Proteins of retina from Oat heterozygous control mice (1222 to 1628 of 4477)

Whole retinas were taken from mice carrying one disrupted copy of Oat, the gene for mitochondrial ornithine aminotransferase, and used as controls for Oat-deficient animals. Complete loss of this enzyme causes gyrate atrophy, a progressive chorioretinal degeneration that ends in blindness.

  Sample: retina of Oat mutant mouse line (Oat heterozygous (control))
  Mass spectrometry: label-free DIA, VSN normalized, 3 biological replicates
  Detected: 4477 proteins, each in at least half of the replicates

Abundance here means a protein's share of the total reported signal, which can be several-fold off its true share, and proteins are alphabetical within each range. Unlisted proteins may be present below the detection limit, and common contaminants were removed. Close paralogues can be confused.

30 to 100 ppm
gene	protein name
Abca8b	ABC-type organic anion transporter ABCA8B
Abcb7	Iron-sulfur clusters transporter ABCB7, mitochondrial
Abcf1	ATP-binding cassette sub-family F member 1
Abhd12	Lysophosphatidylserine lipase ABHD12
Abi1	Abl interactor 1
Acox1	Peroxisomal acyl-coenzyme A oxidase 1
Acss2	Acetyl-coenzyme A synthetase, cytoplasmic
Actl6a	Actin-like protein 6A
Acy1	Aminoacylase-1
Acyp2	Acylphosphatase-2
Adpgk	ADP-dependent glucokinase
Agk	Acylglycerol kinase, mitochondrial
Ahnak	AHNAK nucleoprotein (desmoyokin)
Ak3	GTP:AMP phosphotransferase AK3, mitochondrial
Ak4	Adenylate kinase 4, mitochondrial
Alg2	Alpha-1,3/1,6-mannosyltransferase ALG2
Alg3	Dol-P-Man:Man(5)GlcNAc(2)-PP-Dol alpha-1,3-mannosyltransferase
Ank1	Ankyrin-1
Ank3	Ankyrin-3
Ano2	Anoctamin-2
Anxa2	Annexin A2
Anxa4	Annexin A4
Anxa7	Annexin A7
Ap1m1	AP-1 complex subunit mu-1
Ap3m2	AP-3 complex subunit mu-2
Apmap	Adipocyte plasma membrane-associated protein
Apoe	Apolipoprotein E
Apool	MICOS complex subunit Mic27
Arfgap2	ADP-ribosylation factor GTPase-activating protein 2
Arpc5	Actin-related protein 2/3 complex subunit 5
Arvcf	Splicing regulator ARVCF
Atg3	Ubiquitin-like-conjugating enzyme ATG3
Atp5mg	ATP synthase F(0) complex subunit g, mitochondrial
Atp5mk	ATP synthase F(0) complex subunit k, mitochondrial
Atxn10	Ataxin-10
Atxn2l	Ataxin-2-like protein
Bbs9	Protein PTHB1
Bclaf1	Bcl-2-associated transcription factor 1
Bphl	Serine hydrolase BPHL
Bzw2	eIF5-mimic protein 1
C1qbp	Complement component 1 Q subcomponent-binding protein, mitochondrial
Cab39l	Calcium-binding protein 39-like
Cacna2d1	Voltage-dependent calcium channel subunit alpha-2/delta-1
Cacna2d2	Voltage-dependent calcium channel subunit alpha-2/delta-2
Cad	Multifunctional protein CAD
Camk2b	Calcium/calmodulin-dependent protein kinase type II subunit beta
Capn2	Calpain-2 catalytic subunit
Caprin1	Caprin-1
Capza1	F-actin-capping protein subunit alpha-1
Cask	Peripheral plasma membrane protein CASK
Casz1	Zinc finger protein castor homolog 1
Ccar1	Cell division cycle and apoptosis regulator protein 1
Ccdc126	Coiled-coil domain-containing protein 126
Cct6b	T-complex protein 1 subunit zeta-2
Cdc5l	Cell division cycle 5-like protein
Celf2	CUGBP Elav-like family member 2
Cfdp1	Craniofacial development protein 1
Chchd6	MICOS complex subunit Mic25
Chmp4b	Charged multivesicular body protein 4b
Clasp1	CLIP-associating protein 1
Clint1	Clathrin interactor 1
Cnot1	CCR4-NOT transcription complex subunit 1
Copg1	Coatomer subunit gamma-1
Copg2	Coatomer subunit gamma-2
Copz1	Coatomer subunit zeta-1
Coro1b	Coronin-1B
Coro2b	Coronin-2B
Cox7a2l	Cytochrome c oxidase subunit 7A2-like, mitochondrial
Cpne6	Copine-6
Cpox	Oxygen-dependent coproporphyrinogen-III oxidase, mitochondrial
Cpt1a	Carnitine O-palmitoyltransferase 1, liver isoform
Crabp1	Cellular retinoic acid-binding protein 1
Crppa	D-ribitol-5-phosphate cytidylyltransferase
Crybb1	Beta-crystallin B1
Crybb3	Beta-crystallin B3
Crygs	Gamma-crystallin S
Cryl1	Lambda-crystallin homolog
Csde1	Cold shock domain-containing protein E1
Csnk2b	Casein kinase II subunit beta
Csrp1	Cysteine and glycine-rich protein 1
Cstb	Cystatin-B
Ctnnd1	Catenin delta-1
Cyfip2	Cytoplasmic FMR1-interacting protein 2
Dcakd	Dephospho-CoA kinase domain-containing protein
Ddx21	Nucleolar RNA helicase 2
Ddx42	ATP-dependent RNA helicase DDX42
Ddx52	Probable ATP-dependent RNA helicase DDX52
Decr1	2,4-dienoyl-CoA reductase [(3E)-enoyl-CoA-producing], mitochondrial
Dhx38	RNA helicase
Dido1	Death-inducer obliterator 1
Dis3	Exosome complex exonuclease RRP44
Dnajb1	DnaJ homolog subfamily B member 1
Dnajb11	DnaJ homolog subfamily B member 11
Dnajc5	DnaJ homolog subfamily C member 5
Dnmt1	DNA (cytosine-5)-methyltransferase 1
Dpp6	A-type potassium channel modulatory protein DPP6
Drap1	Dr1-associated corepressor
Dtd1	D-aminoacyl-tRNA deacylase 1
Dusp3	Dual specificity protein phosphatase 3
Dync1i2	Cytoplasmic dynein 1 intermediate chain 2
Dync1li2	Cytoplasmic dynein 1 light intermediate chain 2
Eif3c	Eukaryotic translation initiation factor 3 subunit C
Eif3d	Eukaryotic translation initiation factor 3 subunit D
Eif3e	Eukaryotic translation initiation factor 3 subunit E
Eif3h	Eukaryotic translation initiation factor 3 subunit H
Eif3i	Eukaryotic translation initiation factor 3 subunit I
Eif3j1	Eukaryotic translation initiation factor 3 subunit J-A
Eif4g1	Eukaryotic translation initiation factor 4 gamma 1
Eif4g2	Eukaryotic translation initiation factor 4 gamma 2
Elovl4	Very long chain fatty acid elongase 4
Emc3	ER membrane protein complex subunit 3
Eml2	Echinoderm microtubule-associated protein-like 2
Ephb2	Ephrin type-B receptor 2
Epm2aip1	EPM2A-interacting protein 1
Erp29	Endoplasmic reticulum resident protein 29
Erp44	Endoplasmic reticulum resident protein 44
Etf1	Eukaryotic peptide chain release factor subunit 1
Etfdh	Electron transfer flavoprotein-ubiquinone oxidoreductase, mitochondrial
Fabp3	Fatty acid-binding protein, heart
Faf2	FAS-associated factor 2
Fahd2a	Oxaloacetate tautomerase Fahd2a, mitochondrial
FAM120A	Constitutive coactivator of PPAR-gamma-like protein 1
Fen1	Flap endonuclease 1
Fn3krp	Ketosamine-3-kinase
Frg1	Protein FRG1
Fto	Alpha-ketoglutarate-dependent dioxygenase FTO
Fundc2	FUN14 domain-containing protein 2
Fxr1	RNA-binding protein FXR1
G3bp1	Ras GTPase-activating protein-binding protein 1
G3bp2	Ras GTPase-activating protein-binding protein 2
Galm	Galactose mutarotase
Gar1	H/ACA ribonucleoprotein complex subunit 1
Gart	Trifunctional purine biosynthetic protein adenosine-3
Gdap1	Ganglioside-induced differentiation-associated protein 1
Gdpd1	Lysophospholipase D GDPD1
Ggt7	Glutathione hydrolase 7
Gk	Glycerol kinase
Glrx3	Glutaredoxin-3
Gna11	Guanine nucleotide-binding protein subunit alpha-11
Gnb2	Guanine nucleotide-binding protein G(I)/G(S)/G(T) subunit beta-2
Gngt2	Guanine nucleotide-binding protein G(I)/G(S)/G(O) subunit gamma-T2
Gpd1l	Glycerol-3-phosphate dehydrogenase 1-like protein
Gps1	COP9 signalosome complex subunit 1
Grb2	Growth factor receptor-bound protein 2
Grtp1	Growth hormone-regulated TBC protein 1
Gsk3b	Glycogen synthase kinase-3 beta
Gsr	Glutathione reductase, mitochondrial
Gstt1	Glutathione S-transferase theta-1
Gstt2	Glutathione S-transferase theta-2
Gtf2f1	General transcription factor IIF subunit 1
Gtpbp1	GTP-binding protein 1
Gucy1a1	Guanylate cyclase soluble subunit alpha-1
Gyg1	Glycogenin-1
Hadh	Hydroxyacyl-coenzyme A dehydrogenase, mitochondrial
Hnrnpf	Heterogeneous nuclear ribonucleoprotein F
Hook1	Protein Hook homolog 1
Hsd17b8	(3R)-3-hydroxyacyl-CoA dehydrogenase
Hsph1	Heat shock protein 105 kDa
Htra2	Serine protease HTRA2, mitochondrial
Idi1	Isopentenyl-diphosphate Delta-isomerase 1
Iqgap2	Ras GTPase-activating-like protein IQGAP2
Isoc1	Isochorismatase domain-containing protein 1
Isoc2a	Isochorismatase domain-containing protein 2A
Itsn1	Intersectin-1
Kcnv2	Potassium voltage-gated channel subfamily V member 2
Khdrbs3	KH domain-containing, RNA-binding, signal transduction-associated protein 3
Kif5c	Kinesin heavy chain isoform 5C
Kifbp	KIF-binding protein
Lap3	Cytosol aminopeptidase
Lars1	Leucine--tRNA ligase, cytoplasmic
Lrba	Lipopolysaccharide-responsive and beige-like anchor protein
Lrp1	Prolow-density lipoprotein receptor-related protein 1
Lrpap1	Alpha-2-macroglobulin receptor-associated protein
Lsamp	Limbic system-associated membrane protein
Lztfl1	Leucine zipper transcription factor-like protein 1
Map2k1	Dual specificity mitogen-activated protein kinase kinase 1
Map7	Ensconsin
Mapre2	Microtubule-associated protein RP/EB family member 2
Mars1	Methionine--tRNA ligase, cytoplasmic
Mat2b	Methionine adenosyltransferase 2 subunit beta
Mef2d	Myocyte-specific enhancer factor 2D
Memo1	Protein MEMO1
Mgll	Monoglyceride lipase
Mgst3	Glutathione S-transferase 3, mitochondrial
Mlec	Malectin
Mob4	MOB-like protein phocein
Mpdu1	Mannose-P-dolichol utilization defect 1 protein
Mpi	Mannose-6-phosphate isomerase
Msh2	DNA mismatch repair protein Msh2
Mtarc2	Mitochondrial amidoxime reducing component 2
Mtch1	Mitochondrial carrier homolog 1
Mthfd1l	Monofunctional C1-tetrahydrofolate synthase, mitochondrial
Mtnd1	NADH-ubiquinone oxidoreductase chain 1
Mtnd5	NADH-ubiquinone oxidoreductase chain 5
Mtor	Serine/threonine-protein kinase mTOR
Mtrex	Exosome RNA helicase MTR4
Mtx1	Metaxin-1
Myl1	Myosin light chain 1/3, skeletal muscle isoform
Myl11	Myosin regulatory light chain 11
Myl6b	Myosin light chain 6B
Mylk	Myosin light chain kinase, smooth muscle
Nampt	Nicotinamide phosphoribosyltransferase
Nap1l4	Nucleosome assembly protein 1-like 4
Naxd	ATP-dependent (S)-NAD(P)H-hydrate dehydratase
Nbea	Neurobeachin
Ncdn	Neurochondrin
Nckap1	Nck-associated protein 1
Ncln	BOS complex subunit NCLN
Ndufa3	NADH dehydrogenase [ubiquinone] 1 alpha subcomplex subunit 3
Ndufaf2	NADH dehydrogenase [ubiquinone] 1 alpha subcomplex assembly factor 2
Ndufs8	NADH dehydrogenase [ubiquinone] iron-sulfur protein 8, mitochondrial
Necab2	N-terminal EF-hand calcium-binding protein 2
Nedd4l	E3 ubiquitin-protein ligase NEDD4-like
Negr1	Neuronal growth regulator 1
Nif3l1	NIF3-like protein 1
Nol3	Nucleolar protein 3
Nop58	Nucleolar protein 58
Npl	N-acetylneuraminate lyase
Nr2e3	Photoreceptor-specific nuclear receptor
Nrcam	Neuronal cell adhesion molecule
Nrxn3	Neurexin-3
Ntm	Neurotrimin
Nucb1	Nucleobindin-1
Nudt18	8-oxo-dGDP phosphatase NUDT18
Nup93	Nuclear pore complex protein Nup93
Oard1	ADP-ribose glycohydrolase OARD1
Ogt	UDP-N-acetylglucosamine--peptide N-acetylglucosaminyltransferase 110 kDa subunit
Opa3	Optic atrophy 3 protein homolog
Optn	Optineurin
Pabpn1	Polyadenylate-binding protein 2
Paip1	Polyadenylate-binding protein-interacting protein 1
Pank4	4'-phosphopantetheine phosphatase
Pbdc1	Protein PBDC1
Pcbd1	Pterin-4-alpha-carbinolamine dehydratase
Pcca	Propionyl-CoA carboxylase alpha chain, mitochondrial
Pccb	Propionyl-CoA carboxylase beta chain, mitochondrial
Pcmt1	Protein-L-isoaspartate(D-aspartate) O-methyltransferase
Pcnp	PEST proteolytic signal-containing nuclear protein
Pcp2	Purkinje cell protein 2
Pcyox1	Prenylcysteine oxidase 1
Pcyt1a	Choline-phosphate cytidylyltransferase A
Pdcd5	Programmed cell death protein 5
Pdcd6	Programmed cell death protein 6
Pde1b	Dual specificity calcium/calmodulin-dependent 3',5'-cyclic nucleotide phosphodiesterase 1B
Pdhx	Pyruvate dehydrogenase protein X component, mitochondrial
Pdlim5	PDZ and LIM domain protein 5
Pds5b	Sister chromatid cohesion protein PDS5 homolog B
Pex5l	PEX5-related protein
Pfdn1	Prefoldin subunit 1
Pfdn2	Prefoldin subunit 2
Pfdn6	Prefoldin subunit 6
Pfkfb2	6-phosphofructo-2-kinase/fructose-2,6-bisphosphatase 2
Pgm2	Phosphopentomutase
Phgdh	D-3-phosphoglycerate dehydrogenase
Plpp3	Phospholipid phosphatase 3
Pmm2	Phosphomannomutase 2
Polr2a	DNA-directed RNA polymerase II subunit RPB1
Polr2b	DNA-directed RNA polymerase II subunit RPB2
Pon1	Serum paraoxonase/arylesterase 1
Ppm1b	Protein phosphatase 1B
Ppm1e	Protein phosphatase 1E
Ppm1h	Protein phosphatase 1H
Ppp1r9b	Neurabin-2
Ppp2r2a	Serine/threonine-protein phosphatase 2A 55 kDa regulatory subunit B alpha isoform
Ppp2r5d	Serine/threonine-protein phosphatase 2A 56 kDa regulatory subunit
Prkacb	cAMP-dependent protein kinase catalytic subunit beta
Prkar2b	cAMP-dependent protein kinase type II-beta regulatory subunit
Prkcb	Protein kinase C beta type
Prpf6	Pre-mRNA-processing factor 6
Psmb8	Proteasome subunit beta type-8
Psmd4	26S proteasome non-ATPase regulatory subunit 4
Psmd9	26S proteasome non-ATPase regulatory subunit 9
Ptges2	Prostaglandin E synthase 2
Ptpn23	Tyrosine-protein phosphatase non-receptor type 23
Ptprz1	Receptor-type tyrosine-protein phosphatase zeta
Qars1	Glutamine--tRNA ligase
Rab1b	Ras-related protein Rab-1B
Rab28	Ras-related protein Rab-28
Rabggta	Geranylgeranyl transferase type-2 subunit alpha
Rad23a	UV excision repair protein RAD23 homolog A
Rad23b	UV excision repair protein RAD23 homolog B
Raly	RNA-binding protein Raly
Ranbp2	E3 SUMO-protein ligase RanBP2
Ranbp3	Ran-binding protein 3
Rangap1	Ran GTPase-activating protein 1
Rap1gap	Rap1 GTPase-activating protein 1
Rdx	Radixin
Rer1	Protein RER1
Rmdn3	Regulator of microtubule dynamics protein 3
Rnmt	mRNA cap guanine-N(7) methyltransferase
Rnps1	RNA-binding protein with serine-rich domain 1
Rogdi	Protein rogdi homolog
Rpl18a	Large ribosomal subunit protein eL20
Rpl19	Large ribosomal subunit protein eL19
Rpl23	Large ribosomal subunit protein uL14
Rpl3	Large ribosomal subunit protein uL3
Rpl30	Large ribosomal subunit protein eL30
Rpl31	Large ribosomal subunit protein eL31
Rps20	Small ribosomal subunit protein uS10
Rps24	Small ribosomal subunit protein eS24
Rps3a	Small ribosomal subunit protein eS1
Rras	Ras-related protein R-Ras
RtcA	RNA 3'-terminal phosphate cyclase
Safb	Scaffold attachment factor B1
Sccpdh	Saccharopine dehydrogenase-like oxidoreductase
Scrn2	Secernin-2
Scrn3	Secernin-3
Sec14l2	SEC14-like protein 2
Sec23a	Protein transport protein Sec23A
Septin6	Septin-6
Sfn	14-3-3 protein sigma
Sgtb	Small glutamine-rich tetratricopeptide repeat-containing protein beta
Sh3bgrl3	SH3 domain-binding glutamic acid-rich-like protein 3
Sh3glb2	Endophilin-B2
Sirpa	Tyrosine-protein phosphatase non-receptor type substrate 1
Sirt2	NAD-dependent protein deacetylase sirtuin-2
Slc27a1	Long-chain fatty acid transport protein 1
Slc2a3	Solute carrier family 2, facilitated glucose transporter member 3
Slc30a9	Proton-coupled zinc antiporter SLC30A9, mitochondrial
Slc4a7	Sodium bicarbonate cotransporter 3
Slc5a5	Sodium/iodide cotransporter
Slc7a5	Large neutral amino acids transporter small subunit 1
Smap1	Stromal membrane-associated protein 1
Smarce1	SWI/SNF-related matrix-associated actin-dependent regulator of chromatin subfamily E member 1
Smu1	WD40 repeat-containing protein SMU1
Snrpe	Small nuclear ribonucleoprotein E
Snrpg	Small nuclear ribonucleoprotein G
Sntb1	Beta-1-syntrophin
Snx1	Sorting nexin-1
Snx2	Sorting nexin-2
Sord	Sorbitol dehydrogenase
Srm	Spermidine synthase
Srp54	Signal recognition particle subunit SRP54
Srp72	Signal recognition particle subunit SRP72
Srsf10	Serine/arginine-rich splicing factor 10
Srsf11	Serine and arginine-rich-splicing factor 11
Srsf4	Serine/arginine-rich splicing factor 4
Ssr1	Translocon-associated protein subunit alpha
Ssr4	Translocon-associated protein subunit delta
Stmn1	Stathmin
Strap	Serine-threonine kinase receptor-associated protein
Stt3a	Dolichyl-diphosphooligosaccharide--protein glycosyltransferase subunit STT3A
Stx12	Syntaxin-12
Stx7	Syntaxin-7
Stxbp5	Syntaxin-binding protein 5
Suclg1	Succinate--CoA ligase [ADP/GDP-forming] subunit alpha, mitochondrial
Sugp2	SURP and G-patch domain-containing protein 2
Sugt1	Protein SGT1 homolog
Supt5h	Transcription elongation factor SPT5
Surf4	Surfeit locus protein 4
Tagln2	Transgelin-2
Tbc1d24	TBC1 domain family member 24
Tdrd7	Tudor domain-containing protein 7
Tecpr1	Tectonin beta-propeller repeat-containing protein 1
Tecr	Very-long-chain enoyl-CoA reductase
Them6	Protein THEM6
Thyn1	Thymocyte nuclear protein 1
Timm50	Mitochondrial import inner membrane translocase subunit TIM50
Tjp1	Tight junction protein 1
Tjp2	Tight junction protein 2
Tkfc	Triokinase/FMN cyclase
Tln1	Talin-1
Tm9sf2	Transmembrane 9 superfamily member 2
Tmem35a	Novel acetylcholine receptor chaperone
Tmem65	Transmembrane protein 65
Tmlhe	Trimethyllysine dioxygenase, mitochondrial
Tmx2	Thioredoxin-related transmembrane protein 2
Tmx4	Thioredoxin-related transmembrane protein 4
Tnpo1	Transportin-1
Tom1	Target of Myb1 membrane trafficking protein
Tomm22	Mitochondrial import receptor subunit TOM22 homolog
Tor1aip1	Torsin-1A-interacting protein 1
Tpm3	Tropomyosin alpha-3 chain
Tpt1	Translationally-controlled tumor protein
Trappc4	Trafficking protein particle complex subunit 4
Trim2	Tripartite motif-containing protein 2
Trim3	Tripartite motif-containing protein 3
Ttll12	Tubulin--tyrosine ligase-like protein 12
Twf1	Twinfilin-1
Txndc12	Thioredoxin domain-containing protein 12
Txndc5	Thioredoxin domain-containing protein 5
U2af1	Splicing factor U2AF 35 kDa subunit
U2surp	U2 snRNP-associated SURP motif-containing protein
Uba3	NEDD8-activating enzyme E1 catalytic subunit
Ubqln2	Ubiquilin-2
Ubr4	E3 ubiquitin-protein ligase UBR4
Ubtf	Nucleolar transcription factor 1
Ubxn1	UBX domain-containing protein 1
Uchl5	Ubiquitin carboxyl-terminal hydrolase isozyme L5
Uck1	Uridine-cytidine kinase 1
Ugp2	UTP--glucose-1-phosphate uridylyltransferase
Urod	Uroporphyrinogen decarboxylase
Usp10	Ubiquitin carboxyl-terminal hydrolase 10
Vapb	Vesicle-associated membrane protein-associated protein B
Vat1	Synaptic vesicle membrane protein VAT-1 homolog
Vps25	Vacuolar protein-sorting-associated protein 25
Vps26a	Vacuolar protein sorting-associated protein 26A
Vps29	Vacuolar protein sorting-associated protein 29
Vps45	Vacuolar protein sorting-associated protein 45
Vps4a	Vacuolar protein sorting-associated protein 4A
Vta1	Vacuolar protein sorting-associated protein VTA1 homolog
Wdr37	WD repeat-containing protein 37
Xpnpep1	Xaa-Pro aminopeptidase 1
Xpo5	Exportin-5
Zfr	Zinc finger RNA-binding protein
Znf207	BUB3-interacting and GLEBS motif-containing protein ZNF207
Znf638	Zinc finger protein 638